Proteins collected on adhesive tape strips from human skin surface (1 to 252 of 3529)

Adhesive D-Squame tape was pressed onto human skin and peeled off, removing cells from the outermost layer of the epidermis, the stratum corneum. The cornified cells were released from the tape in SDS and dissolved in trifluoroacetic acid. The proteins were then bead-cleaned, digested and measured by label-free DIA. Tape stripping is a minimally invasive way to sample the epidermis, and the values pool strips from several donors.

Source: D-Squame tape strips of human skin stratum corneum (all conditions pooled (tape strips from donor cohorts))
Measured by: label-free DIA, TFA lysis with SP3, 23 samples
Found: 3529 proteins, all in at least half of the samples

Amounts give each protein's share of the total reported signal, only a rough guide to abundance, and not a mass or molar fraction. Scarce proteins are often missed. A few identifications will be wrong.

Rank,Gene name,Protein,Share (%),Found in
1,KRT10,"Keratin, type I cytoskeletal 10",9.3,23/23
2,KRT1,"Keratin, type II cytoskeletal 1",8.3,23/23
3,KRT2,"Keratin, type II cytoskeletal 2 epidermal",7,23/23
4,S100A9,Protein S100-A9,6.4,23/23
5,S100A7,Protein S100-A7,4.9,23/23
6,S100A8,Protein S100-A8,4.1,23/23
7,KRT16,"Keratin, type I cytoskeletal 16",2.1,23/23
8,KRT5,"Keratin, type II cytoskeletal 5",2.1,23/23
9,KRT6A,"Keratin, type II cytoskeletal 6A",1.7,23/23
10,KRT17,"Keratin, type I cytoskeletal 17",1.5,23/23
11,H2AX,Histone H2AX,1.4,23/23
12,SFN,14-3-3 protein sigma,1.2,23/23
13,FABP5,Fatty acid-binding protein 5,1.2,23/23
14,H2BC12L,Histone H2B type F-S,1.2,23/23
15,H4C1,Histone H4,1.1,23/23
16,KRT75,"Keratin, type II cytoskeletal 75",1.1,23/23
17,ACTB/ACTG1,"Actin, cytoplasmic 1",1.1,23/23
18,HSPB1,Heat shock protein beta-1,1.1,23/23
19,LGALS7,Galectin-7,1.1,23/23
20,FLG,Filaggrin,1.1,23/23
21,ACTBL2,Beta-actin-like protein 2,0.85,23/23
22,ASPRV1,Retroviral-like aspartic protease 1,0.77,23/23
23,KRT8,"Keratin, type II cytoskeletal 8",0.73,18/23
24,SERPINB3,Serpin B3,0.73,23/23
25,GAPDH,Glyceraldehyde-3-phosphate dehydrogenase,0.67,23/23
26,KRT14,"Keratin, type I cytoskeletal 14",0.65,23/23
27,CASP14,Caspase-14,0.64,23/23
28,H3-3A,Histone H3.3,0.64,23/23
29,KRT6B,"Keratin, type II cytoskeletal 6B",0.56,23/23
30,S100A11,Protein S100-A11,0.48,23/23
31,KRT80,"Keratin, type II cytoskeletal 80",0.47,23/23
32,KRT23,"Keratin, type I cytoskeletal 23",0.44,23/23
33,KRT71,"Keratin, type II cytoskeletal 71",0.42,21/23
34,ENO1,Alpha-enolase,0.42,23/23
35,RNASE7,Ribonuclease 7,0.4,23/23
36,AZGP1,Zinc-alpha-2-glycoprotein,0.38,23/23
37,YWHAZ,14-3-3 protein zeta/delta,0.38,23/23
38,FLG2,Filaggrin-2,0.35,23/23
39,DSP,Desmoplakin,0.34,23/23
40,H2AC21,Histone H2A type 2-B,0.33,22/23
41,SBSN,Suprabasin,0.33,23/23
42,PLEC,Plectin,0.3,23/23
43,EEF1A2,Elongation factor 1-alpha 2,0.29,23/23
44,TXN,Thioredoxin,0.29,23/23
45,ARG1,Arginase-1,0.29,23/23
46,POTEKP,Putative beta-actin-like protein 3,0.29,21/23
47,CTSD,Cathepsin D,0.28,23/23
48,UBB,Polyubiquitin-B,0.26,23/23
49,GSTP1,Glutathione S-transferase P,0.26,23/23
50,S100A7A,Protein S100-A7A,0.26,23/23
51,EEF1A1,Elongation factor 1-alpha 1,0.26,23/23
52,ANXA2,Annexin A2,0.24,23/23
53,PKM,Pyruvate kinase PKM,0.24,23/23
54,TPI1,Triosephosphate isomerase,0.24,23/23
55,LDHA,L-lactate dehydrogenase A chain,0.23,23/23
56,KLK7,Kallikrein-7,0.23,23/23
57,SERPINB4,Serpin B4,0.23,23/23
58,DSG1,Desmoglein-1,0.21,23/23
59,ALDOA,Fructose-bisphosphate aldolase A,0.2,23/23
60,CALML5,Calmodulin-like protein 5,0.19,23/23
61,DSC1,Desmocollin-1,0.18,23/23
62,H2AC20/H2AC18,Histone H2A type 2-C,0.18,22/23
63,CSTA,Cystatin-A,0.18,23/23
64,JUP,Junction plakoglobin,0.17,23/23
65,KLK10,Kallikrein-10,0.17,23/23
66,NCCRP1,F-box only protein 50,0.17,23/23
67,TGM3,Protein-glutamine gamma-glutamyltransferase E,0.16,23/23
68,YWHAH,14-3-3 protein eta,0.16,23/23
69,PRDX2,Peroxiredoxin-2,0.15,23/23
70,HSPA8,Heat shock cognate 71 kDa protein,0.15,23/23
71,GM2A,Ganglioside GM2 activator,0.14,23/23
72,LY6D,Lymphocyte antigen 6D,0.14,23/23
73,PPIA,Peptidyl-prolyl cis-trans isomerase A,0.14,23/23
74,CDSN,Corneodesmosin,0.14,23/23
75,EEF2,Elongation factor 2,0.14,23/23
76,CFL1,Cofilin-1,0.14,23/23
77,LMNA,Prelamin-A/C,0.13,23/23
78,PRDX1,Peroxiredoxin-1,0.13,23/23
79,H1-5,Histone H1.5,0.13,23/23
80,KLK5,Kallikrein-5,0.13,23/23
81,PGK1,Phosphoglycerate kinase 1,0.12,23/23
82,NME1,Nucleoside diphosphate kinase A,0.12,23/23
83,GSDMA,Gasdermin-A,0.12,23/23
84,SERPINB5,Serpin B5,0.12,23/23
85,EPPK1,Epiplakin,0.11,23/23
86,BLMH,Bleomycin hydrolase,0.11,23/23
87,KRT78,"Keratin, type II cytoskeletal 78",0.11,23/23
88,LCN2,Neutrophil gelatinase-associated lipocalin,0.1,23/23
89,CST6,Cystatin-M,0.1,23/23
90,TUBA4A,Tubulin alpha-4A chain,0.098,23/23
91,HRNR,Hornerin,0.098,23/23
92,RPS25,Small ribosomal subunit protein eS25,0.097,23/23
93,HSPA6,Heat shock 70 kDa protein 6,0.095,23/23
94,CALML3,Calmodulin-like protein 3,0.09,23/23
95,H1-4,Histone H1.4,0.088,23/23
96,LYZ,Lysozyme C,0.083,23/23
97,PFN1,Profilin-1,0.081,23/23
98,PEBP1,Phosphatidylethanolamine-binding protein 1,0.081,23/23
99,CPA4,Carboxypeptidase A4,0.078,23/23
100,SERPINB12,Serpin B12,0.076,23/23
101,GSN,Gelsolin,0.074,23/23
102,RPLP2,Large ribosomal subunit protein P2,0.071,22/23
103,TPT1,Translationally-controlled tumor protein,0.071,23/23
104,SERPINA12,Serpin A12,0.071,23/23
105,ARPC3,Actin-related protein 2/3 complex subunit 3,0.07,23/23
106,TUBB6,Tubulin beta-6 chain,0.07,23/23
107,TREX2,Three prime repair exonuclease 2,0.07,23/23
108,HSP90AA1,Heat shock protein HSP 90-alpha,0.07,23/23
109,PGAM1,Phosphoglycerate mutase 1,0.07,23/23
110,IDE,Insulin-degrading enzyme,0.069,23/23
111,RPS20,Small ribosomal subunit protein uS10,0.069,23/23
112,CYCS,Cytochrome c,0.068,23/23
113,RPS18,Small ribosomal subunit protein uS13,0.067,23/23
114,GGCT,Gamma-glutamylcyclotransferase,0.067,23/23
115,RAB14,Ras-related protein Rab-14,0.067,23/23
116,KLK9,Kallikrein-9,0.066,23/23
117,ANXA1,Annexin A1,0.066,23/23
118,RPSA,Small ribosomal subunit protein uS2,0.065,23/23
119,HAL,Histidine ammonia-lyase,0.065,23/23
120,TRAP1,"Heat shock protein 75 kDa, mitochondrial",0.065,21/23
121,SH3BGRL3,SH3 domain-binding glutamic acid-rich-like protein 3,0.065,23/23
122,RPL12,Large ribosomal subunit protein uL11,0.064,23/23
123,PSMA1,Proteasome subunit alpha type-1,0.063,23/23
124,CTSV,Cathepsin L2,0.063,23/23
125,DYNLL1,"Dynein light chain 1, cytoplasmic",0.06,23/23
126,H3-7,Histone H3-7,0.059,21/23
127,DCD,Dermcidin,0.059,23/23
128,DSC3,Desmocollin-3,0.058,23/23
129,RPS15A,Small ribosomal subunit protein uS8,0.058,23/23
130,S100A2,Protein S100-A2,0.058,23/23
131,RPS11,Small ribosomal subunit protein uS17,0.058,23/23
132,ARPC4,Actin-related protein 2/3 complex subunit 4,0.058,23/23
133,HSPA5,Endoplasmic reticulum chaperone BiP,0.058,23/23
134,HSPA1A/HSPA1B,Heat shock 70 kDa protein 1A,0.058,23/23
135,RPS16,Small ribosomal subunit protein uS9,0.057,23/23
136,RPL22,Large ribosomal subunit protein eL22,0.057,21/23
137,RPS3,Small ribosomal subunit protein uS3,0.056,23/23
138,TYMP,Thymidine phosphorylase,0.056,23/23
139,TUBB,Tubulin beta chain,0.054,23/23
140,CRABP2,Cellular retinoic acid-binding protein 2,0.053,23/23
141,MYL6,Myosin light polypeptide 6,0.053,23/23
142,TUBA1C,Tubulin alpha-1C chain,0.053,23/23
143,SPCS3,Signal peptidase complex subunit 3,0.053,23/23
144,YWHAG,14-3-3 protein gamma,0.053,23/23
145,CAT,Catalase,0.053,23/23
146,IL36G,Interleukin-36 gamma,0.052,23/23
147,PARK7,Parkinson disease protein 7,0.051,23/23
148,TUBB3,Tubulin beta-3 chain,0.05,23/23
149,SERPINB13,Serpin B13,0.05,23/23
150,EZR,Ezrin,0.05,23/23
151,NACA,"Nascent polypeptide-associated complex subunit alpha, muscle-specific form",0.049,23/23
152,CSTB,Cystatin-B,0.048,23/23
153,RPS10,Small ribosomal subunit protein eS10,0.048,23/23
154,YWHAB,14-3-3 protein beta/alpha,0.048,23/23
155,EIF4A1,Eukaryotic initiation factor 4A-I,0.048,23/23
156,CKMT1A,"Creatine kinase U-type, mitochondrial",0.047,23/23
157,P4HB,Protein disulfide-isomerase,0.047,23/23
158,RPL23A,Large ribosomal subunit protein uL23,0.047,22/23
159,GBA1,Lysosomal acid glucosylceramidase,0.047,23/23
160,TAGLN2,Transgelin-2,0.047,23/23
161,PSMA7,Proteasome subunit alpha type-7,0.047,23/23
162,RPL6,Large ribosomal subunit protein eL6,0.047,23/23
163,PNP,Purine nucleoside phosphorylase,0.046,23/23
164,RPL27,Large ribosomal subunit protein eL27,0.046,23/23
165,RPL23,Large ribosomal subunit protein uL14,0.046,23/23
166,RPS19,Small ribosomal subunit protein eS19,0.046,23/23
167,VCP,Transitional endoplasmic reticulum ATPase,0.045,23/23
168,CTSA,Lysosomal protective protein,0.045,23/23
169,RPS9,Small ribosomal subunit protein uS4,0.045,23/23
170,RPS8,Small ribosomal subunit protein eS8,0.045,23/23
171,YWHAE,14-3-3 protein epsilon,0.044,23/23
172,RPL10A,Large ribosomal subunit protein uL1,0.044,23/23
173,PSMA5,Proteasome subunit alpha type-5,0.044,23/23
174,PRDX6,Peroxiredoxin-6,0.044,23/23
175,S100A10,Protein S100-A10,0.044,23/23
176,RPS2,Small ribosomal subunit protein uS5,0.044,23/23
177,ALDOC,Fructose-bisphosphate aldolase C,0.044,23/23
178,LGALSL,Galectin-related protein,0.043,23/23
179,CREG1,Protein CREG1,0.043,23/23
180,ORM1,Alpha-1-acid glycoprotein 1,0.043,22/23
181,MYL12A/MYL12B,Myosin regulatory light chain 12A,0.043,23/23
182,RPL31,Large ribosomal subunit protein eL31,0.043,22/23
183,CAP1,Adenylyl cyclase-associated protein 1,0.043,23/23
184,IL1RN,Interleukin-1 receptor antagonist protein,0.043,23/23
185,RPS28,Small ribosomal subunit protein eS28,0.042,23/23
186,PSMA6,Proteasome subunit alpha type-6,0.042,23/23
187,EEF1B2,Elongation factor 1-beta,0.042,22/23
188,PPIB,Peptidyl-prolyl cis-trans isomerase B,0.042,23/23
189,RPS29,Small ribosomal subunit protein uS14,0.042,23/23
190,S100A12,Protein S100-A12,0.042,23/23
191,RPL27A,Large ribosomal subunit protein uL15,0.041,23/23
192,EIF5A,Eukaryotic translation initiation factor 5A-1,0.041,23/23
193,RPS3A,Small ribosomal subunit protein eS1,0.041,23/23
194,C3,Complement C3,0.04,23/23
195,S100A16,Protein S100-A16,0.04,23/23
196,TPM4,Tropomyosin alpha-4 chain,0.04,23/23
197,RPS21,Small ribosomal subunit protein eS21,0.04,23/23
198,PSMB3,Proteasome subunit beta type-3,0.04,23/23
199,NPM1,Nucleophosmin,0.04,23/23
200,MYL9,Myosin regulatory light polypeptide 9,0.04,23/23
201,SET,Protein SET,0.039,23/23
202,PSMA4,Proteasome subunit alpha type-4,0.039,23/23
203,RPL11,Large ribosomal subunit protein uL5,0.039,23/23
204,EEF1G,Elongation factor 1-gamma,0.039,23/23
205,TALDO1,Transaldolase,0.039,23/23
206,RPL7A,Large ribosomal subunit protein eL8,0.039,23/23
207,TUBB4B,Tubulin beta-4B chain,0.039,23/23
208,ARHGDIA,Rho GDP-dissociation inhibitor 1,0.039,23/23
209,MDH1,"Malate dehydrogenase, cytoplasmic",0.039,23/23
210,LY6G6C,Lymphocyte antigen 6 complex locus protein G6c,0.039,22/23
211,SSR1,Translocon-associated protein subunit alpha,0.038,23/23
212,GPNMB,Transmembrane glycoprotein NMB,0.038,23/23
213,MACROH2A1,Core histone macro-H2A.1,0.037,23/23
214,GDI2,Rab GDP dissociation inhibitor beta,0.037,23/23
215,RAB10,Ras-related protein Rab-10,0.037,23/23
216,RPL13,Large ribosomal subunit protein eL13,0.036,22/23
217,RPL30,Large ribosomal subunit protein eL30,0.036,23/23
218,S100A6,Protein S100-A6,0.036,23/23
219,RPL34,Large ribosomal subunit protein eL34,0.036,22/23
220,TKT,Transketolase,0.036,23/23
221,CALM1/CALM2/CALM3,Calmodulin-1,0.036,23/23
222,HMOX1,Heme oxygenase 1,0.036,23/23
223,RPL3,Large ribosomal subunit protein uL3,0.036,23/23
224,ACTR3,Actin-related protein 3,0.036,23/23
225,KLK6,Kallikrein-6,0.035,23/23
226,RPL35A,Large ribosomal subunit protein eL33,0.035,23/23
227,S100A14,Protein S100-A14,0.035,23/23
228,DBI,Acyl-CoA-binding protein,0.035,23/23
229,ATP6V1B2,"V-type proton ATPase subunit B, brain isoform",0.035,23/23
230,RPS14,Small ribosomal subunit protein uS11,0.034,23/23
231,RPS13,Small ribosomal subunit protein uS15,0.034,23/23
232,CTSB,Cathepsin B,0.034,23/23
233,HSP90AB1,Heat shock protein HSP 90-beta,0.034,23/23
234,PSMA2,Proteasome subunit alpha type-2,0.034,23/23
235,RPS7,Small ribosomal subunit protein eS7,0.034,23/23
236,CAPZA1,F-actin-capping protein subunit alpha-1,0.034,23/23
237,PSMB7,Proteasome subunit beta type-7,0.033,23/23
238,SDR9C7,Short-chain dehydrogenase/reductase family 9C member 7,0.033,23/23
239,LGALS3,Galectin-3,0.032,23/23
240,RPS26,Small ribosomal subunit protein eS26,0.032,22/23
241,RPL8,Large ribosomal subunit protein uL2,0.032,23/23
242,NME2,Nucleoside diphosphate kinase B,0.032,23/23
243,KRT25,"Keratin, type I cytoskeletal 25",0.032,20/23
244,CAPNS2,Calpain small subunit 2,0.032,23/23
245,ARPC2,Actin-related protein 2/3 complex subunit 2,0.031,23/23
246,RPL14,Large ribosomal subunit protein eL14,0.031,23/23
247,RACK1,Small ribosomal subunit protein RACK1,0.031,23/23
248,RAB7A,Ras-related protein Rab-7a,0.031,23/23
249,CAPZB,F-actin-capping protein subunit beta,0.031,23/23
250,RPL36,Large ribosomal subunit protein eL36,0.031,22/23
251,PDIA3,Protein disulfide-isomerase A3,0.031,23/23
252,RAN,GTP-binding nuclear protein Ran,0.031,23/23

Differentiation keratins KRT1, KRT10 and KRT2 lead the list, together with cornified-envelope and barrier proteins such as filaggrin, filaggrin-2, caspase-14, the aspartic protease ASPRV1 and suprabasin. The calprotectin subunits S100A8 and S100A9, psoriasin (S100A7) and the wound keratins KRT6A, KRT16 and KRT17 also rank high. These are typical of activated or inflamed epidermis, and the donors' skin condition is not stated.